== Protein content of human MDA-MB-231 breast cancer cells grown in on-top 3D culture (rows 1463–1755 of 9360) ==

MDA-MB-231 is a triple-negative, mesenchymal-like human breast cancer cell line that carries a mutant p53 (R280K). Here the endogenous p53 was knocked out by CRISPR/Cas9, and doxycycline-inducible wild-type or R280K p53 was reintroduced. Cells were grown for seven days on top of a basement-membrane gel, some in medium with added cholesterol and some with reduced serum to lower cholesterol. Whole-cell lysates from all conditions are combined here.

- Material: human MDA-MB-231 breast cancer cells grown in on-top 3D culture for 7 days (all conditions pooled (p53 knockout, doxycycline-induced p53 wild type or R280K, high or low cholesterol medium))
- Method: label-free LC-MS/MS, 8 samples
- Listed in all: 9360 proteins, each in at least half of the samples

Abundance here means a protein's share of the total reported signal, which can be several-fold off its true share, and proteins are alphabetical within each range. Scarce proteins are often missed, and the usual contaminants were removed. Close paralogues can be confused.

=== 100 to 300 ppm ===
- AASS
- ACADSB
- ADNP
- ANLN
- AP1G1
- APEH
- ARL6IP5
- ASCC3
- ATP6AP1
- BIN1
- BYSL
- CARM1
- CCDC6
- CD47
- CDC42BPB
- CHAMP1
- CHERP
- CHMP4B
- CLINT1
- CLTB
- CPSF3
- CSRP1
- CUL1
- CYRIB
- DAZAP1
- DDAH2
- DDX56
- DNAJA1
- DNAJB11
- DPM1
- DYNLRB1
- EIF3G
- EXOSC2
- FAR1
- FERMT2
- FNDC3B
- FRYL
- FUBP3
- GALE
- GGH
- GNAI2
- GPC1
- HGS
- HIP1R
- ILVBL
- LAMTOR1
- LUZP1
- MAPRE1
- MARCKS
- MFSD10
- MRPL3
- MRPL4
- MRPL58
- MRPS15
- MRPS27
- MRPS9
- MSH2
- NBN
- NCBP1
- NDUFV1
- NDUFV2
- NEU1
- NT5DC2
- NUDT21
- NUP54
- NUP85
- PBDC1
- PDE12
- PIGK
- PIGS
- PIGT
- PIK3C2A
- PPP6R3
- PTPRG
- PXN
- RAB34
- RAP1A
- RAP1B
- RBBP4
- RBM28
- RO60
- ROCK2
- RPL7L1
- RPP30
- RPS5
- SEL1L
- SMARCC2
- SNW1
- SNX1
- SORL1
- SPCS2
- SPINT1
- SRSF2
- STK10
- STRBP
- SYNE3
- TARS2
- TBCD
- THOC1
- TIAL1
- TMEM126A
- TMEM97
- TMOD3
- TMTC3
- TOR1AIP2
- TRRAP
- TXLNA
- UROD
- VBP1
- WDR33
- WDR43
- ZNF219

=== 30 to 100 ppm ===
- AAAS
- ABCB7
- ABCC3
- ABHD10
- ABHD12
- ABHD16A
- ACADS
- ANO10
- ANP32E
- APOOL
- APP
- ARL8A
- ASAP1
- ATP6V0D1
- BLMH
- BMS1
- BST2
- BUB1B
- CAB39
- CAVIN2
- CBX3
- CD9
- CDC42BPA
- CEBPB
- CEBPZ
- CISD2
- CLPTM1
- COPE
- COPS5
- COPS7A
- COTL1
- CPSF2
- CRAT
- CSNK1A1
- CTBP1
- CTNNBL1
- DCTN2
- DDX10
- DDX39A
- DHX29
- DIS3
- DNAJA3
- DNAJC10
- DNAJC3
- DNTTIP2
- DOCK5
- DYNC1I2
- DYNLL1
- EDC4
- EDF1
- EIF2A
- EIF4B
- ELOVL5
- EMG1
- EPDR1
- EPS8
- ESD
- ETFDH
- EXOC2
- EXOC7
- FAM114A1
- FAU
- FKBP9
- GADD45GIP1
- GALK1
- GALNT3
- GALNT7
- GATD3
- GCDH
- GFPT1
- GNAI3
- GNPDA1
- GOLGA5
- GOLM1
- GPAA1
- GPX4
- HDAC1
- HEBP1
- HINT1
- HNRNPH2
- HSPA2
- HTATSF1
- IDI1
- IMPA1
- IPO9
- ISG15
- ITGA5
- ITPRID2
- IVD
- KPNA6
- LBR
- LIG3
- LIPA
- LOXL4
- MAP2K2
- MESD
- MOV10
- MRPL19
- MRPL49
- MRPL53
- MRPS18B
- MTHFD1L
- MYH14
- MYO1E
- NAP1L4
- NDUFA5
- NDUFAF3
- NIPBL
- NIPSNAP3A
- NMT1
- NOC3L
- NOP14
- NT5C2
- NUP88
- NXF1
- OGFR
- OSBPL8
- PCNT
- PDIA5
- PDP1
- PEA15
- PES1
- PHF3
- PI4KA
- PKN2
- PLAA
- PNPO
- POLR1B
- POLR1C
- PREP
- PRXL2A
- PTK2
- PTPN23
- RAB15
- RAB1A
- RAB21
- RAB3GAP1
- RASA1
- RBM34
- RELA
- RFC4
- RIOX1
- RNMT
- RPA2
- RPA3
- RPL32
- S100A16
- SAFB2
- SCARB2
- SCRN1
- SEC23B
- SEC24D
- SF3B6
- SH3BP4
- SIN3A
- SLC27A4
- SLC30A1
- SLC44A2
- SMARCA1
- SNX9
- SRP14
- SUPV3L1
- SWAP70
- TFG
- TM9SF2
- TMX3
- TOMM22
- TP53BP1
- TPX2
- TRA2A
- TRIO
- TXNDC17
- TYMP
- U2AF1
- UBA2
- UCHL5
- VASP
- VPS45
- WDR77
- ZNF207
- ZPR1